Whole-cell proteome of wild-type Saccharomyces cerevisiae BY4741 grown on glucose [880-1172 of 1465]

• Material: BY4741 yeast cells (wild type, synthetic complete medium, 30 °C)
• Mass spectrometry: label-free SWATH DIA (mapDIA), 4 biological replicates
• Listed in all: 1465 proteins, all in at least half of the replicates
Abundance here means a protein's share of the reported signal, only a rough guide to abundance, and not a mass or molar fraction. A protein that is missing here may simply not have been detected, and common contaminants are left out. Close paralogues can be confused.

rank	gene	abundance (ppm)	found in
880	MRD1	180	4/4
881	ERV29	180	4/4
882	DIC1	180	4/4
883	ENT2	180	4/4
884	MKT1	180	4/4
885	2/YOL086C/YBR145W	180	4/4
886	YPD1	180	4/4
887	GOR1	180	4/4
888	UTP10	180	4/4
889	SDO1	180	4/4
890	ATP11	180	4/4
891	YFR006W	180	4/4
892	COQ1	180	4/4
893	YUH1	180	4/4
894	CTT1	180	4/4
895	NOP16	180	4/4
896	SUC2	180	4/4
897	APD1	180	4/4
898	FIS1	180	4/4
899	UTR4	170	4/4
900	MRN1	170	4/4
901	TOM1	170	4/4
902	ECM1	170	4/4
903	AIM46	170	4/4
904	YLR361C-A	170	4/4
905	RTC3	170	4/4
906	RSM19	170	4/4
907	ASF1	170	4/4
908	PET10	170	4/4
909	YMR295C	170	4/4
910	GLO1	170	4/4
911	TRP4	170	4/4
912	ARL1	170	4/4
913	PIN3	170	4/4
914	ERG12	170	4/4
915	YGL039W	170	4/4
916	RPT5	170	4/4
917	LHS1	170	4/4
918	RPF1	170	4/4
919	LEU9	160	4/4
920	NOP15	160	3/4
921	MSC7	160	4/4
922	SNZ1	160	4/4
923	MIA40	160	4/4
924	COX2	160	4/4
925	ZTA1	160	4/4
926	SPT6	160	4/4
927	4/YOR076C/YGR168C/YER006W/reverse_YER147	160	4/4
928	SAS10	160	4/4
929	GPI16	160	4/4
930	CIR2	160	4/4
931	MYO5	160	4/4
932	SCW11	160	4/4
933	PTC3	160	4/4
934	MCM3	160	4/4
935	4/YLR134W/YLR044C/YGR087C/YDL080C	160	4/4
936	LSM2	160	4/4
937	UBX4	160	4/4
938	YPK1	160	4/4
939	EBP2	160	4/4
940	SUR7	160	4/4
941	RRP46	160	4/4
942	YPT52	160	4/4
943	PMT4	160	4/4
944	YCR087C-A	150	4/4
945	NOB1	150	4/4
946	BIO2	150	4/4
947	MAK21	150	4/4
948	PAR32	150	4/4
949	GPH1	150	4/4
950	SDA1	150	4/4
951	RPA34	150	4/4
952	3/YOR328W/YOR153W/YDR406W	150	4/4
953	GUT2	150	4/4
954	COA1	150	4/4
955	HRP1	150	4/4
956	NAN1	150	4/4
957	UTP9	150	4/4
958	HBN1	150	4/4
959	RPB8	150	4/4
960	PPN1	150	4/4
961	PNP1	150	4/4
962	NOP53	150	4/4
963	LSM4	150	4/4
964	IFA38	150	4/4
965	CNB1	150	4/4
966	YIL108W	150	4/4
967	RIP1	150	4/4
968	FET3	150	4/4
969	NSP1	150	4/4
970	INH1	150	4/4
971	LTV1	150	4/4
972	DDI1	150	4/4
973	SDH8	150	4/4
974	HCA4	140	4/4
975	GAD1	140	4/4
976	SCP1	140	4/4
977	YCR016W	140	4/4
978	RQC2	140	4/4
979	MDG1	140	4/4
980	HRB1	140	4/4
981	MSC1	140	4/4
982	ERO1	140	4/4
983	GCG1	140	4/4
984	PTH2	140	4/4
985	MET10	140	4/4
986	ACP1	140	4/4
987	2/YLL048C/YHL035C	140	4/4
988	YMR074C	140	4/4
989	YPI1	140	4/4
990	ERG25	140	4/4
991	YCR090C	140	4/4
992	MCM2	140	4/4
993	RPE1	140	4/4
994	GIM3	130	4/4
995	GRX8	130	4/4
996	SSD1	130	4/4
997	STF1	130	4/4
998	YMR196W	130	4/4
999	FRA1	130	4/4
1000	TUP1	130	4/4
1001	AIM41	130	4/4
1002	COY1	130	4/4
1003	DCP1	130	4/4
1004	OM45	130	4/4
1005	UFD1	130	4/4
1006	RPO26	130	4/4
1007	2/YMR170C/YMR169C	130	4/4
1008	2/YOR304W/YBR245C	130	4/4
1009	UTP22	130	4/4
1010	29/YPR158W-B/YPR158C-D/YPR137C-B/YPL257W	130	4/4
1011	ELO1	130	4/4
1012	BMH2	130	4/4
1013	YER010C	130	4/4
1014	IGO1	130	4/4
1015	TMA16	130	4/4
1016	RDL2	130	4/4
1017	VAN1	130	4/4
1018	SLX9	120	4/4
1019	CDC31	120	4/4
1020	ALB1	120	4/4
1021	YBR085C-A	120	4/4
1022	PTC7	120	4/4
1023	GAR1	120	4/4
1024	PWP1	120	4/4
1025	MRPL40	120	4/4
1026	UBC7	120	4/4
1027	BNA3	120	4/4
1028	RSM7	120	4/4
1029	RPN5	120	4/4
1030	AKR1	120	4/4
1031	EMC4	120	4/4
1032	BUR6	120	4/4
1033	PUS1	120	4/4
1034	SSA4	120	4/4
1035	SDH2	120	4/4
1036	RPS31	120	3/4
1037	DIM1	120	3/4
1038	VPS29	120	4/4
1039	IMD2	120	4/4
1040	MAM33	120	4/4
1041	SRP72	120	4/4
1042	HEM4	120	4/4
1043	YIL002W-A	120	4/4
1044	ADH5	120	4/4
1045	TDA3	120	4/4
1046	YGL242C	120	4/4
1047	TMA17	120	4/4
1048	SOL1	120	4/4
1049	MYO3	120	4/4
1050	YML6	120	4/4
1051	TIM23	110	4/4
1052	CDC34	110	4/4
1053	DAD3	110	4/4
1054	OM14	110	4/4
1055	EGT2	110	4/4
1056	EMC5	110	4/4
1057	CCS1	110	4/4
1058	STE24	110	4/4
1059	PCM1	110	4/4
1060	ABD1	110	4/4
1061	2/YPL273W/YMR321C	110	4/4
1062	CET1	110	4/4
1063	ALD2	110	4/4
1064	RET1	110	4/4
1065	ATP20	110	4/4
1066	3/YPL226W/YNL014W/YLR249W	110	4/4
1067	TRM1	110	4/4
1068	RSM24	110	4/4
1069	CEX1	110	4/4
1070	POL5	110	4/4
1071	SDS23	110	4/4
1072	UTP8	110	4/4
1073	CRH1	110	4/4
1074	GIR2	110	4/4
1075	UTP21	110	4/4
1076	2/YER089C/YBL056W	110	4/4
1077	RRP45	110	4/4
1078	EXG2	110	4/4
1079	ENP2	110	4/4
1080	CYT1	110	4/4
1081	SEH1	110	4/4
1082	MET5	110	4/4
1083	SSQ1	110	4/4
1084	CBP6	100	4/4
1085	DOA1	100	4/4
1086	PRE2	100	4/4
1087	MGM1	100	4/4
1088	MET14	100	4/4
1089	SPE1	100	4/4
1090	CKB1	100	4/4
1091	PEX14	100	4/4
1092	AFG2	100	4/4
1093	MIC26	100	4/4
1094	BUD20	100	4/4
1095	TGL1	100	4/4
1096	NPY1	100	4/4
1097	FAT1	100	4/4
1098	YER152C	100	4/4
1099	SWA2	100	4/4
1100	CMP2	100	4/4
1101	YVH1	100	4/4
1102	RIB5	100	4/4
1103	PTC2	100	4/4
1104	EHD3	100	4/4
1105	MSS51	100	4/4
1106	PRY2	100	4/4
1107	MSH2	100	4/4
1108	YFH1	100	4/4
1109	41/YPR158W-B/YPR158C-D/YPR137C-B/YPL257W	99	4/4
1110	SKI6	99	4/4
1111	PTM1	99	4/4
1112	MAK16	99	4/4
1113	PHO85	99	4/4
1114	OSH2	99	4/4
1115	DAP2	99	4/4
1116	CYM1	98	4/4
1117	SAM3	98	4/4
1118	YPR010C-A	98	4/4
1119	MRPL28	98	4/4
1120	UTP25	98	4/4
1121	IAH1	98	4/4
1122	MET22	98	4/4
1123	CBF1	98	4/4
1124	APL6	97	4/4
1125	ATG27	97	4/4
1126	YGR117C	97	4/4
1127	CCW14	97	4/4
1128	NPL4	97	4/4
1129	SPC1	97	4/4
1130	DBP8	96	4/4
1131	OST3	96	4/4
1132	APS3	96	4/4
1133	TRM9	96	4/4
1134	SLF1	96	4/4
1135	DET1	96	4/4
1136	PAF1	96	4/4
1137	2/YDR001C/YBR001C	96	4/4
1138	DAP1	96	4/4
1139	MHR1	95	4/4
1140	UTP4	95	4/4
1141	NUP116	95	4/4
1142	SRN2	95	4/4
1143	VRP1	95	4/4
1144	GTB1	95	4/4
1145	HTB2	95	4/4
1146	RFS1	94	4/4
1147	INM1	94	4/4
1148	UTP13	94	4/4
1149	POP2	93	4/4
1150	MIC10	93	4/4
1151	APE4	92	4/4
1152	SDC1	92	4/4
1153	MDM20	92	4/4
1154	KEL1	92	4/4
1155	RHO5	92	4/4
1156	2/YLR460C/YCR102C	92	4/4
1157	YET3	91	4/4
1158	TIM12	91	4/4
1159	GCV3	91	4/4
1160	SEC65	91	4/4
1161	HPM1	91	4/4
1162	POS5	91	4/4
1163	2/YKL148C/YJL045W	90	4/4
1164	KTR1	90	4/4
1165	PEX30	90	4/4
1166	YCK1	89	4/4
1167	TUB3	89	4/4
1168	SFT2	89	4/4
1169	PSD1	89	4/4
1170	SVL3	88	4/4
1171	COX13	88	4/4
1172	MSC6	88	4/4